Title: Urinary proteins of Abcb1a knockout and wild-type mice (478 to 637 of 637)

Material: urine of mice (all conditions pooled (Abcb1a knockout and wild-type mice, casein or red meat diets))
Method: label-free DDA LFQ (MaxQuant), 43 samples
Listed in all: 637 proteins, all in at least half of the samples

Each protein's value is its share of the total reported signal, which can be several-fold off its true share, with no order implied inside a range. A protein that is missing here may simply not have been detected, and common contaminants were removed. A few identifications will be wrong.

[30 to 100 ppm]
Anxa2, Annexin A2 [P07356]
Calr, Calreticulin [P14211]
Crisp1, Cysteine-rich secretory protein 1 [Q03401]
Eef2, Elongation factor 2 [P58252]
Fabp4, Fatty acid-binding protein, adipocyte [P04117]
Inhca, Inhibitor of carbonic anhydrase [Q9DBD0]
Krt8, Keratin, type II cytoskeletal 8 [P11679]
Lgals1, Galectin-1 [P16045]
Mif, Macrophage migration inhibitory factor [P34884]
Pam, Peptidyl-glycine alpha-amidating monooxygenase [P97467]
Prss3b, trypsin [Q9CPN9]
Ptprj, Receptor-type tyrosine-protein phosphatase eta [Q64455]
Serpina3n, Serine protease inhibitor A3N [Q91WP6]
Sparcl1, SPARC-like protein 1 [P70663]
Thbs1, Thrombospondin-1 [P35441]

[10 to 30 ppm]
Abracl, Costars family protein ABRACL [Q4KML4]
Ace2, Angiotensin-converting enzyme 2 [Q8R0I0]
Aco1, Cytoplasmic aconitate hydratase [P28271]
Acot1/Acot2, Acyl-coenzyme A thioesterase 1 [O55137]
Acsm2, Acyl-coenzyme A synthetase ACSM2, mitochondrial [Q8K0L3]
Ahcyl2/Ahcyl1, Putative adenosylhomocysteinase 3 [Q68FL4]
Akr1b1, Aldo-keto reductase family 1 member B1 [P45376]
Akr7a2, Aflatoxin B1 aldehyde reductase member 2 [Q8CG76]
Alcam, CD166 antigen [Q61490]
Aldh6a1, Methylmalonate-semialdehyde/malonate-semialdehyde dehydrogenase [acylating], mitochondrial [Q9EQ20]
Aldh7a1, Alpha-aminoadipic semialdehyde dehydrogenase [Q9DBF1]
Apeh, Acylamino-acid-releasing enzyme [Q8R146]
Apoc1, Apolipoprotein C-I [P34928]
Arf1/Arf3/Arf2/…, ADP-ribosylation factor 1 [P84078]
Arsb, Arylsulfatase B [P50429]
Asl, Argininosuccinate lyase [Q91YI0]
Atp11a, Phospholipid-transporting ATPase IH [P98197]
Atp5f1c, ATP synthase F(1) complex subunit gamma, mitochondrial [Q91VR2]
Atp6v1b2, V-type proton ATPase subunit B, brain isoform [P62814]
Atp6v1h, V-type proton ATPase subunit H [Q8BVE3]
B2m, Beta-2-microglobulin [P01887]
C4bpa, C4b-binding protein [P08607]
Capg, Macrophage-capping protein [P24452]
Cdhr2, Cadherin-related family member 2 [E9Q7P9]
Cgref1, Cell growth regulator with EF hand domain protein 1 [Q8R1U2]
Chit1, Chitotriosidase-1 [Q9D7Q1]
Cndp2, Cytosolic non-specific dipeptidase [Q9D1A2]
Corin, Atrial natriuretic peptide-converting enzyme [Q9Z319]
Cox5a, Cytochrome c oxidase subunit 5A, mitochondrial [P12787]
Creg1, Protein CREG1 [O88668]
Cryl1, Lambda-crystallin homolog [Q99KP3]
Ddah1, N(G),N(G)-dimethylarginine dimethylaminohydrolase 1 [Q9CWS0]
Dkk3, Dickkopf-related protein 3 [Q9QUN9]
Ear6, Ear6 protein [Q923L7]
Eng, Endoglin [Q63961]
Fam3c, Protein FAM3C [Q91VU0]
Fga, Fibrinogen alpha chain [E9PV24]
Fh, Fumarate hydratase, mitochondrial [P97807]
Flnb, Filamin-B [Q80X90]
Flvcr2, Choline/ethanolamine transporter FLVCR2 [Q91X85]
Folh1, Glutamate carboxypeptidase 2 [O35409]
Fxyd2, Sodium/potassium-transporting ATPase subunit gamma [Q04646]
Gcnt1, Beta-1,3-galactosyl-O-glycosyl-glycoprotein beta-1,6-N-acetylglucosaminyltransferase [Q09324]
Gipc2, PDZ domain-containing protein GIPC2 [Q9Z2H7]
Gnai2, Guanine nucleotide-binding protein G(i) subunit alpha-2 [P08752]
Gnas, Guanine nucleotide-binding protein G(s) subunit alpha isoforms short [P63094]
Got1, Aspartate aminotransferase, cytoplasmic [P05201]
Gp2, Pancreatic secretory granule membrane major glycoprotein GP2 [Q9D733]
Gpi, Glucose-6-phosphate isomerase [P06745]
Gpx4, Phospholipid hydroperoxide glutathione peroxidase GPX4 [O70325]
Grhpr, Glyoxylate reductase/hydroxypyruvate reductase [Q91Z53]
Gstt1, Glutathione S-transferase theta-1 [Q64471]
Hagh, Hydroxyacylglutathione hydrolase, mitochondrial [Q99KB8]
Hgd, Homogentisate 1,2-dioxygenase [O09173]
Hint1, Adenosine 5'-monophosphoramidase HINT1 [P70349]
Hmgb1, High mobility group protein B1 [P63158]
Hsp90ab1, Heat shock protein HSP 90-beta [P11499]
Hspa5, Endoplasmic reticulum chaperone BiP [P20029]
Hydin, Hydrocephalus-inducing protein [Q80W93]
Islr, Immunoglobulin superfamily containing leucine-rich repeat protein [Q6GU68]
Itm2b, Integral membrane protein 2B [O89051]
Kras/Hras/Nras, GTPase KRas [P32883]
Ltf, Lactotransferrin [P08071]
Mcam, Cell surface glycoprotein MUC18 [Q8R2Y2]
Mfsd4b1, Sodium-dependent glucose transporter 1A [Q8VCV9]
Mthfd1, C-1-tetrahydrofolate synthase, cytoplasmic [Q922D8]
Mug1, Murinoglobulin-1 [P28665]
Myh9, Myosin-9 [Q8VDD5]
Myo6, Unconventional myosin-VI [Q64331]
Naga, Alpha-N-acetylgalactosaminidase [Q9QWR8]
Ngp, Neutrophilic granule protein [O08692]
Nherf2, Na(+)/H(+) exchange regulatory cofactor NHE-RF2 [Q9JHL1]
Pcdh12, Protocadherin-12 [O55134]
Pdxk, Pyridoxal kinase [Q8K183]
Pglyrp2, N-acetylmuramoyl-L-alanine amidase [Q8VCS0]
Plaur, Urokinase plasminogen activator surface receptor [P35456]
Ppic, Peptidyl-prolyl cis-trans isomerase C [P30412]
Prdx2, Peroxiredoxin-2 [Q61171]
Prnp, Major prion protein [P04925]
Prxl2b, Prostamide/prostaglandin F synthase [Q9DB60]
Qprt, Nicotinate-nucleotide pyrophosphorylase [carboxylating] [Q91X91]
Rab11a/Rab11b, Ras-related protein Rab-11A [P62492]
Rab14, Ras-related protein Rab-14 [Q91V41]
Rab1b, Ras-related protein Rab-1B [Q9D1G1]
Rab35, Ras-related protein Rab-35 [Q6PHN9]
Rab7a, Ras-related protein Rab-7a [P51150]
S100a1, Protein S100-A1 [P56565]
Scgb2b2, Secretoglobin family 2B member 2 [Q6UGQ3]
Slc1a1, Excitatory amino acid transporter 3 [P51906]
Slc22a26, Solute carrier family 22 (organic cation transporter), member 26 [E9Q6M5]
Slc25a5, ADP/ATP translocase 2 [P51881]
Slc27a2, Long-chain fatty acid transport protein 2 [O35488]
Slc47a1, Multidrug and toxin extrusion protein 1 [Q8K0H1]
Slc5a11, Sodium/myo-inositol cotransporter 2 [Q8K0E3]
Slc5a8, Sodium-coupled monocarboxylate transporter 1 [Q8BYF6]
Slc6a6, Sodium- and chloride-dependent taurine transporter [O35316]
Stfa1, Stefin-1 [P35175]
Sval1, Prolactin-induced protein [Q9D2X6]
Syne2, Nesprin-2 [Q6ZWQ0]
Tff2, Trefoil factor 2 [Q03404]
Tgm2, Protein-glutamine gamma-glutamyltransferase 2 [P21981]
Tkt, Transketolase [P40142]
Tmem106b, Transmembrane protein 106B [Q80X71]
Tmem176b, Transmembrane protein 176B [Q9R1Q6]
Tuba1b/Tuba1c/Tuba1a, Tubulin alpha-1B chain [P05213]
Tubb4b/Tubb4a, Tubulin beta-4B chain [P68372]
Ush1c, Harmonin [Q9ES64]
Vasn, Vasorin [Q9CZT5]
Vcam1, Vascular cell adhesion protein 1 [P29533]
Wfdc17, Activated macrophage/microglia WAP domain protein [Q5SSJ1]
Xpnpep1, Xaa-Pro aminopeptidase 1 [Q6P1B1]
Ywhab, 14-3-3 protein beta/alpha [Q9CQV8]

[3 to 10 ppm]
Acadl, Long-chain specific acyl-CoA dehydrogenase, mitochondrial [P51174]
Actb, Actin, cytoplasmic 1 [P60710]
C4b, Complement C4-B [P01029]
Calb1, Calbindin [P12658]
Cat, Catalase [P24270]
Cfh, Complement factor H [P06909]
Dab2, Disabled homolog 2 [P98078]
Dcxr, L-xylulose reductase [Q91X52]
Defb1, Beta-defensin 1 [P56386]
Dnajc5, DnaJ homolog subfamily C member 5 [P60904]
Efna1, Ephrin-A1 [P52793]
Eif5a/Eif5a2, Eukaryotic translation initiation factor 5A-1 [P63242]
Fabp3, Fatty acid-binding protein, heart [P11404]
Fgb, Fibrinogen beta chain [Q8K0E8]
Fzd2/Fzd7, Frizzled-2 [Q9JIP6]
Gclc, Glutamate--cysteine ligase catalytic subunit [P97494]
Gstz1, Maleylacetoacetate isomerase [Q9WVL0]
Hao2, 2-Hydroxyacid oxidase 2 [Q9NYQ2]
Hrg, Histidine-rich glycoprotein [Q9ESB3]
Hyi, Putative hydroxypyruvate isomerase [Q8R1F5]
Itih3, Inter-alpha-trypsin inhibitor heavy chain H3 [Q61704]
Lrrc19, Leucine-rich repeat-containing protein 19 [Q8BZT5]
Muc2, Mucin-2 [Q80Z19]
P4hb, Protein disulfide-isomerase [P09103]
Rab10, Ras-related protein Rab-10 [P61027]
Rptn, Repetin [P97347]
Sis, Sucrase-isomaltase, intestinal [F8VQM5]
Slc19a3, Thiamine transporter 2 [Q99PL8]
Spint1, Kunitz-type protease inhibitor 1 [Q9R097]
Spr, Sepiapterin reductase [Q64105]
Sypl1, Synaptophysin-like protein 1 [O09117]

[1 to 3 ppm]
Clca1, Calcium-activated chloride channel regulator 1 [Q9D7Z6]
Cobll1, Cordon-bleu protein-like 1 [Q3UMF0]